Title: Neurospora crassa 60S ribosomal protein L2 (NCU00413)

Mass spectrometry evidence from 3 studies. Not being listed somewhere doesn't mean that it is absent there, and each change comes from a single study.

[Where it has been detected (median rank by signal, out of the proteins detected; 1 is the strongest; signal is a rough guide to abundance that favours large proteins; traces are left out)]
- cultured cells: #110 of 3200 (2 studies, 34 to 180)
- mycelium: #200 of 3600 (1 study)
- conidia: #280 of 3600 (1 study)